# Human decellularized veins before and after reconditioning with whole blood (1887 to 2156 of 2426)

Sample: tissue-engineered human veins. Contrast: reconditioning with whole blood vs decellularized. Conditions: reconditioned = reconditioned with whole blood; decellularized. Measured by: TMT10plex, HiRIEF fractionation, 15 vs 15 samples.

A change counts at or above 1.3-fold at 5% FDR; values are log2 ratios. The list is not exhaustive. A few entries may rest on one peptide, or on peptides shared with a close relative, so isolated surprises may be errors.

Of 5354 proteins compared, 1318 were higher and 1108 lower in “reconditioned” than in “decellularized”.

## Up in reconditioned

| gene name | name | log2 fold change |
| --- | --- | --- |
| SLC29A1 | Equilibrative nucleoside transporter 1 | +0.7 |
| PTMA | Prothymosin alpha | +0.7 |
| SETD1A | Histone-lysine N-methyltransferase SETD1A | +0.7 |
| DCN | Decorin | +0.7 |
| FGL2 | Fibroleukin | +0.7 |
| MFF | Mitochondrial fission factor | +0.7 |
| FBXO21 | F-box only protein 21 | +0.7 |
| FBLN1 | Fibulin-1 | +0.7 |
| SERPINF1 | Pigment epithelium-derived factor | +0.7 |
| EIF4B | Eukaryotic translation initiation factor 4B | +0.7 |
| FLRT2 | Leucine-rich repeat transmembrane protein FLRT2 | +0.7 |
| STK26 | Serine/threonine-protein kinase 26 | +0.7 |
| LYPLA1 | Acyl-protein thioesterase 1 | +0.7 |
| MGAM | Maltase-glucoamylase | +0.7 |
| ORC2 | Origin recognition complex subunit 2 | +0.7 |
| FTL | Ferritin light chain | +0.7 |
| INTS1 | Integrator complex subunit 1 | +0.7 |
| SMG9 | Nonsense-mediated mRNA decay factor SMG9 | +0.7 |
| CES1 | Liver carboxylesterase 1 | +0.7 |
| PRKCI | Protein kinase C iota type | +0.7 |
| DNAJB1 | DnaJ homolog subfamily B member 1 | +0.7 |
| DIXDC1 | Dixin | +0.7 |
| DR1 | Protein Dr1 | +0.7 |
| BRAF | Serine/threonine-protein kinase B-raf | +0.7 |
| RSBN1 | Lysine-specific demethylase 9 | +0.7 |
| CASKIN2 | Caskin-2 | +0.7 |
| TIMM9 | Mitochondrial import inner membrane translocase subunit Tim9 | +0.7 |
| ABCD2 | ATP-binding cassette sub-family D member 2 | +0.7 |
| HSD17B11 | Estradiol 17-beta-dehydrogenase 11 | +0.7 |
| DNAJC9 | DnaJ homolog subfamily C member 9 | +0.7 |
| DENR | Density-regulated protein | +0.7 |
| TOR1B | Torsin-1B | +0.7 |
| ACE | Angiotensin-converting enzyme | +0.7 |
| STK38 | Serine/threonine-protein kinase 38 | +0.7 |
| DNAJC5 | DnaJ homolog subfamily C member 5 | +0.7 |
| STRN4 | Striatin-4 | +0.7 |
| PITHD1 | PITH domain-containing protein 1 | +0.7 |
| GABARAPL1 | Gamma-aminobutyric acid receptor-associated protein-like 1 | +0.7 |
| PPAT | Amidophosphoribosyltransferase | +0.7 |
| NRM | Nurim | +0.7 |
| GTF2H2 | General transcription factor IIH subunit 2 | +0.7 |
| BRCC3 | Lys-63-specific deubiquitinase BRCC36 | +0.7 |
| MINPP1 | Multiple inositol polyphosphate phosphatase 1 | +0.7 |
| UBE2Z | Ubiquitin-conjugating enzyme E2 Z | +0.7 |
| RRP8 | Ribosomal RNA-processing protein 8 | +0.6 |
| NID1 | Nidogen-1 | +0.6 |
| POTEF | POTE ankyrin domain family member F | +0.6 |
| GNG11 | Guanine nucleotide-binding protein G(I)/G(S)/G(O) subunit gamma-11 | +0.6 |
| AGA | N(4)-(beta-N-acetylglucosaminyl)-L-asparaginase | +0.6 |
| ARFGEF2 | Brefeldin A-inhibited guanine nucleotide-exchange protein 2 | +0.6 |
| TPMT | Thiopurine S-methyltransferase | +0.6 |
| PPP6R2 | Serine/threonine-protein phosphatase 6 regulatory subunit 2 | +0.6 |
| AMPD3 | AMP deaminase 3 | +0.6 |
| EHD1 | EH domain-containing protein 1 | +0.6 |
| MRGBP | MRG/MORF4L-binding protein | +0.6 |
| PHLDB2 | Pleckstrin homology-like domain family B member 2 | +0.6 |
| BRWD1 | Bromodomain and WD repeat-containing protein 1 | +0.6 |
| GNB2 | Guanine nucleotide-binding protein G(I)/G(S)/G(T) subunit beta-2 | +0.6 |
| GNPDA1 | Glucosamine-6-phosphate deaminase 1 | +0.6 |
| SLC3A2 | Amino acid transporter heavy chain SLC3A2 | +0.6 |
| HNRNPH1 | Heterogeneous nuclear ribonucleoprotein H | +0.6 |
| VAPA | Vesicle-associated membrane protein-associated protein A | +0.6 |
| XPO4 | Exportin-4 | +0.6 |
| IL6ST | Interleukin-6 receptor subunit beta | +0.6 |
| PTGS1 | Prostaglandin G/H synthase 1 | +0.6 |
| TRAF7 | E3 ubiquitin-protein ligase TRAF7 | +0.6 |
| SHMT1 | Serine hydroxymethyltransferase, cytosolic | +0.6 |
| DNAJB11 | DnaJ homolog subfamily B member 11 | +0.6 |
| TSPAN14 | Tetraspanin-14 | +0.6 |
| GBE1 | 1,4-alpha-glucan-branching enzyme | +0.6 |
| NEXN | Nexilin | +0.6 |
| PTPRE | Receptor-type tyrosine-protein phosphatase epsilon | +0.6 |
| FAM114A2 | Protein FAM114A2 | +0.6 |
| GRK2 | Beta-adrenergic receptor kinase 1 | +0.6 |
| RNPS1 | RNA-binding protein with serine-rich domain 1 | +0.6 |
| ZNF503 | Zinc finger protein 503 | +0.6 |
| NUP62 | Nuclear pore glycoprotein p62 | +0.6 |
| GRK5 | G protein-coupled receptor kinase 5 | +0.6 |
| DNAAF10 | Dynein axonemal assembly factor 10 | +0.6 |
| PPP1R7 | Protein phosphatase 1 regulatory subunit 7 | +0.6 |
| NECAP2 | Adaptin ear-binding coat-associated protein 2 | +0.6 |
| KCTD9 | BTB/POZ domain-containing protein KCTD9 | +0.6 |
| TRIM47 | E3 ubiquitin-protein ligase TRIM47 | +0.6 |
| LCMT1 | Leucine carboxyl methyltransferase 1 | +0.6 |
| LPIN2 | Phosphatidate phosphatase LPIN2 | +0.6 |
| ZHX3 | Zinc fingers and homeoboxes protein 3 | +0.6 |
| PITPNA | Phosphatidylinositol transfer protein alpha isoform | +0.6 |
| PSMA6 | Proteasome subunit alpha type-6 | +0.6 |
| DMAC2L | ATP synthase subunit s, mitochondrial | +0.6 |
| SIK3 | Serine/threonine-protein kinase SIK3 | +0.6 |
| ALG6 | Dolichyl pyrophosphate Man9GlcNAc2 alpha-1,3-glucosyltransferase | +0.6 |
| FAM8A1 | Protein FAM8A1 | +0.6 |
| PFKL | ATP-dependent 6-phosphofructokinase, liver type | +0.6 |
| PPP4C | Serine/threonine-protein phosphatase 4 catalytic subunit | +0.6 |
| FYN | Tyrosine-protein kinase Fyn | +0.6 |
| CLDN5 | Claudin-5 | +0.6 |
| PSMB4 | Proteasome subunit beta type-4 | +0.6 |
| CSRP2 | Cysteine and glycine-rich protein 2 | +0.6 |
| CDC37 | Hsp90 co-chaperone Cdc37 | +0.6 |
| CYLD | Ubiquitin carboxyl-terminal hydrolase CYLD | +0.6 |
| ARHGAP29 | Rho GTPase-activating protein 29 | +0.6 |
| DES | Desmin | +0.6 |
| SIPA1L1 | Signal-induced proliferation-associated 1-like protein 1 | +0.6 |
| ARR3 | Arrestin-C | +0.6 |
| RPS6KC1 | Ribosomal protein S6 kinase delta-1 | +0.6 |
| ERAP1 | Endoplasmic reticulum aminopeptidase 1 | +0.6 |
| KIAA2013 | Uncharacterized protein KIAA2013 | +0.6 |
| ITPA | Inosine triphosphate pyrophosphatase | +0.6 |
| RAB40C | Ras-related protein Rab-40C | +0.6 |
| CMIP | C-Maf-inducing protein | +0.6 |
| RIMOC1 | RAB7A-interacting MON1-CCZ1 complex subunit 1 | +0.6 |
| KRAS | GTPase KRas | +0.6 |
| CLCN6 | H(+)/Cl(-) exchange transporter 6 | +0.6 |
| RPS6KA1 | Ribosomal protein S6 kinase alpha-1 | +0.6 |
| PSMG1 | Proteasome assembly chaperone 1 | +0.6 |
| STAMBP | STAM-binding protein | +0.6 |
| ITPK1 | Inositol-tetrakisphosphate 1-kinase | +0.6 |
| CAMLG | Guided entry of tail-anchored proteins factor CAMLG | +0.6 |
| VPS28 | Vacuolar protein sorting-associated protein 28 homolog | +0.6 |
| SMAD5 | Mothers against decapentaplegic homolog 5 | +0.6 |
| VAMP2 | Vesicle-associated membrane protein 2 | +0.6 |
| PRKAB1 | 5'-AMP-activated protein kinase subunit beta-1 | +0.6 |
| IPO13 | Importin-13 | +0.6 |
| ACTBL2 | Beta-actin-like protein 2 | +0.6 |
| RPN2 | Dolichyl-diphosphooligosaccharide--protein glycosyltransferase subunit 2 | +0.6 |
| HMG20A | High mobility group protein 20A | +0.6 |
| PFDN6 | Prefoldin subunit 6 | +0.6 |
| CZIB | CXXC motif containing zinc binding protein | +0.6 |
| PSMA1 | Proteasome subunit alpha type-1 | +0.6 |
| PKM | Pyruvate kinase PKM | +0.6 |
| ETHE1 | Persulfide dioxygenase ETHE1, mitochondrial | +0.6 |
| HDDC3 | Guanosine-3',5'-bis(diphosphate) 3'-pyrophosphohydrolase MESH1 | +0.6 |
| EPG5 | Ectopic P granules protein 5 homolog | +0.6 |
| LSAMP | Limbic system-associated membrane protein | +0.6 |
| ZDHHC3 | Palmitoyltransferase ZDHHC3 | +0.6 |

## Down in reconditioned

| symbol | protein name | log2 fold change |
| --- | --- | --- |
| HYCC1 | Hyccin | -0.4 |
| P3H3 | Prolyl 3-hydroxylase 3 | -0.4 |
| HNRNPK | Heterogeneous nuclear ribonucleoprotein K | -0.4 |
| GALC | Galactocerebrosidase | -0.4 |
| WASL | Actin nucleation-promoting factor WASL | -0.4 |
| TMEM143 | Transmembrane protein 143 | -0.4 |
| HSPA2 | Heat shock-related 70 kDa protein 2 | -0.4 |
| AKAP12 | A-kinase anchor protein 12 | -0.4 |
| DENND1B | DENN domain-containing protein 1B | -0.4 |
| TXNDC12 | Thioredoxin domain-containing protein 12 | -0.4 |
| GOLGA7 | Golgin subfamily A member 7 | -0.4 |
| CPSF6 | Cleavage and polyadenylation specificity factor subunit 6 | -0.4 |
| SEC23A | Protein transport protein Sec23A | -0.4 |
| RPL7 | Large ribosomal subunit protein uL30 | -0.4 |
| USP25 | Ubiquitin carboxyl-terminal hydrolase 25 | -0.4 |
| CADM3 | Cell adhesion molecule 3 | -0.4 |
| ANTXR1 | Anthrax toxin receptor 1 | -0.4 |
| ITIH5 | Inter-alpha-trypsin inhibitor heavy chain H5 | -0.4 |
| POGLUT3 | Protein O-glucosyltransferase 3 | -0.4 |
| ATP2B4 | Plasma membrane calcium-transporting ATPase 4 | -0.4 |
| ATP11B | Phospholipid-transporting ATPase IF | -0.4 |
| HNRNPA0 | Heterogeneous nuclear ribonucleoprotein A0 | -0.4 |
| RAB3B | Ras-related protein Rab-3B | -0.4 |
| EP300 | Histone acetyltransferase p300 | -0.4 |
| TBCK | TBC domain-containing protein kinase-like protein | -0.4 |
| MAN1C1 | Mannosyl-oligosaccharide 1,2-alpha-mannosidase IC | -0.4 |
| POLR2L | DNA-directed RNA polymerases I, II, and III subunit RPABC5 | -0.4 |
| PREPL | Prolyl endopeptidase-like | -0.4 |
| GSTA4 | Glutathione S-transferase A4 | -0.4 |
| ALDH6A1 | Methylmalonate-semialdehyde/malonate-semialdehyde dehydrogenase [acylating], mitochondrial | -0.4 |
| RBM8A | RNA-binding protein 8A | -0.4 |
| VWA8 | von Willebrand factor A domain-containing protein 8 | -0.4 |
| SPTLC1 | Serine palmitoyltransferase 1 | -0.4 |
| PTPN9 | Tyrosine-protein phosphatase non-receptor type 9 | -0.4 |
| CACYBP | Calcyclin-binding protein | -0.4 |
| RABGAP1 | Rab GTPase-activating protein 1 | -0.4 |
| DRG1 | Developmentally-regulated GTP-binding protein 1 | -0.4 |
| ACSL3 | Fatty acid CoA ligase Acsl3 | -0.4 |
| SPATS2L | SPATS2-like protein | -0.4 |
| CHAMP1 | Chromosome alignment-maintaining phosphoprotein 1 | -0.4 |
| GNL2 | Nucleolar GTP-binding protein 2 | -0.4 |
| AIDA | Axin interactor, dorsalization-associated protein | -0.4 |
| MAGED1 | Melanoma-associated antigen D1 | -0.4 |
| RPL17 | Large ribosomal subunit protein uL22 | -0.4 |
| LONP1 | Lon protease homolog, mitochondrial | -0.4 |
| PAK4 | Serine/threonine-protein kinase PAK 4 | -0.4 |
| TECR | Very-long-chain enoyl-CoA reductase | -0.4 |
| LSG1 | Large subunit GTPase 1 homolog | -0.4 |
| STAG1 | Cohesin subunit SA-1 | -0.4 |
| RPS23 | Small ribosomal subunit protein uS12 | -0.4 |
| FLNC | Filamin-C | -0.4 |
| HTT | Huntingtin | -0.4 |
| R3HCC1 | R3H and coiled-coil domain-containing protein 1 | -0.4 |
| DVL1 | Segment polarity protein dishevelled homolog DVL-1 | -0.4 |
| HSPA13 | Heat shock 70 kDa protein 13 | -0.4 |
| SLC25A30 | Kidney mitochondrial carrier protein 1 | -0.4 |
| EGFLAM | Pikachurin | -0.4 |
| PSEN1 | Presenilin-1 | -0.4 |
| HEATR3 | HEAT repeat-containing protein 3 | -0.4 |
| SNRNP200 | U5 small nuclear ribonucleoprotein 200 kDa helicase | -0.4 |
| PSMC4 | 26S proteasome regulatory subunit 6B | -0.4 |
| RASSF5 | Ras association domain-containing protein 5 | -0.4 |
| ARPC3 | Actin-related protein 2/3 complex subunit 3 | -0.4 |
| PLCE1 | 1-phosphatidylinositol 4,5-bisphosphate phosphodiesterase epsilon-1 | -0.4 |
| DNAJC3 | DnaJ homolog subfamily C member 3 | -0.4 |
| PCYOX1L | Prenylcysteine oxidase 1-like | -0.4 |
| SPAG9 | C-Jun-amino-terminal kinase-interacting protein 4 | -0.4 |
| HIP1R | Huntingtin-interacting protein 1-related protein | -0.4 |
| SDR9C7 | Short-chain dehydrogenase/reductase family 9C member 7 | -0.4 |
| DYNC1H1 | Cytoplasmic dynein 1 heavy chain 1 | -0.4 |
| COX15 | Heme A synthase COX15 | -0.4 |
| MICALL2 | MICAL-like protein 2 | -0.4 |
| PTDSS1 | Phosphatidylserine synthase 1 | -0.4 |
| BLOC1S1 | Biogenesis of lysosome-related organelles complex 1 subunit 1 | -0.4 |
| EEF2K | Eukaryotic elongation factor 2 kinase | -0.4 |
| HSD11B1 | 11-beta-hydroxysteroid dehydrogenase 1 | -0.4 |
| ESYT2 | Extended synaptotagmin-2 | -0.4 |
| SCRN3 | Secernin-3 | -0.4 |
| SNRPB2 | U2 small nuclear ribonucleoprotein B'' | -0.4 |
| CPD | Carboxypeptidase D | -0.4 |
| RAB30 | Ras-related protein Rab-30 | -0.4 |
| TMEM11 | Transmembrane protein 11, mitochondrial | -0.4 |
| TMEM47 | Transmembrane protein 47 | -0.4 |
| PITPNM1 | Membrane-associated phosphatidylinositol transfer protein 1 | -0.4 |
| POMT2 | Protein O-mannosyl-transferase 2 | -0.4 |
| PIKFYVE | 1-phosphatidylinositol 3-phosphate 5-kinase | -0.4 |
| WDR35 | WD repeat-containing protein 35 | -0.4 |
| CLCC1 | Chloride channel CLIC-like protein 1 | -0.4 |
| RPL3 | Large ribosomal subunit protein uL3 | -0.4 |
| RPL27A | Large ribosomal subunit protein uL15 | -0.4 |
| ADAM33 | Disintegrin and metalloproteinase domain-containing protein 33 | -0.4 |
| DHX29 | ATP-dependent RNA helicase DHX29 | -0.4 |
| HDAC1 | Histone deacetylase 1 | -0.4 |
| RAPGEF3 | Rap guanine nucleotide exchange factor 3 | -0.4 |
| GFPT2 | Glutamine--fructose-6-phosphate aminotransferase [isomerizing] 2 | -0.4 |
| PDS5B | Sister chromatid cohesion protein PDS5 homolog B | -0.4 |
| HIP1 | Huntingtin-interacting protein 1 | -0.4 |
| APOOL | MICOS complex subunit MIC27 | -0.4 |
| NOP9 | Nucleolar protein 9 | -0.4 |
| MGRN1 | E3 ubiquitin-protein ligase MGRN1 | -0.4 |
| TBC1D10A | TBC1 domain family member 10A | -0.4 |
| RBM14 | RNA-binding protein 14 | -0.4 |
| LAMC1 | Laminin subunit gamma-1 | -0.4 |
| PLCG1 | 1-phosphatidylinositol 4,5-bisphosphate phosphodiesterase gamma-1 | -0.4 |
| RBCK1 | RanBP-type and C3HC4-type zinc finger-containing protein 1 | -0.4 |
| FADS1 | Acyl-CoA (8-3)-desaturase | -0.4 |
| PON2 | Serum paraoxonase/arylesterase 2 | -0.4 |
| MAGOH | Protein mago nashi homolog | -0.4 |
| ACACA | Acetyl-CoA carboxylase 1 | -0.4 |
| TP53RK | EKC/KEOPS complex subunit TP53RK | -0.4 |
| TRAPPC4 | Trafficking protein particle complex subunit 4 | -0.4 |
| RAB3IL1 | Guanine nucleotide exchange factor for Rab-3A | -0.4 |
| AGK | Acylglycerol kinase, mitochondrial | -0.4 |
| PIAS2 | E3 SUMO-protein ligase PIAS2 | -0.4 |
| CXXC1 | CXXC-type zinc finger protein 1 | -0.4 |
| PSMB3 | Proteasome subunit beta type-3 | -0.4 |
| RPS17 | Small ribosomal subunit protein eS17 | -0.4 |
| OPA1 | Dynamin-like GTPase OPA1, mitochondrial | -0.4 |
| DGAT1 | Diacylglycerol O-acyltransferase 1 | -0.4 |
| PLA2G4A | Cytosolic phospholipase A2 | -0.4 |
| PURA | Transcriptional activator protein Pur-alpha | -0.4 |
| RPL35 | Large ribosomal subunit protein uL29 | -0.4 |
| ATL3 | Atlastin-3 | -0.4 |
| SCAMP1 | Secretory carrier-associated membrane protein 1 | -0.4 |
| AGFG1 | Arf-GAP domain and FG repeat-containing protein 1 | -0.4 |
| PXN | Paxillin | -0.4 |
| RBM22 | Pre-mRNA-splicing factor RBM22 | -0.4 |
| TRIOBP | TRIO and F-actin-binding protein | -0.4 |
| CUL4B | Cullin-4B | -0.4 |
| ARL15 | ADP-ribosylation factor-like protein 15 | -0.4 |
| RPL18A | Large ribosomal subunit protein eL20 | -0.4 |
| MRE11 | Double-strand break repair protein MRE11 | -0.4 |
| IMP4 | U3 small nucleolar ribonucleoprotein protein IMP4 | -0.4 |
| BCAP31 | B-cell receptor-associated protein 31 | -0.4 |
| GOLM2 | Protein GOLM2 | -0.4 |